pheS (Phenylalanine--tRNA ligase alpha subunit) in Rhizobium favelukesii

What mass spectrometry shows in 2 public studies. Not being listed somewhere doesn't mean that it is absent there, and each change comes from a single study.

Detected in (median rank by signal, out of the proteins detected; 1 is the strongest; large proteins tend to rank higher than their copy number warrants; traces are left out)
- cultured cells | rank 1100 of 3300 (1 study)

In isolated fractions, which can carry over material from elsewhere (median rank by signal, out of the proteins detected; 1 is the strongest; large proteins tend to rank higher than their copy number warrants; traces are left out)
- cultured cells, cytosol | rank 360 of 1800 (1 study)
- cultured cells, membranes | rank 740 of 2800 (1 study)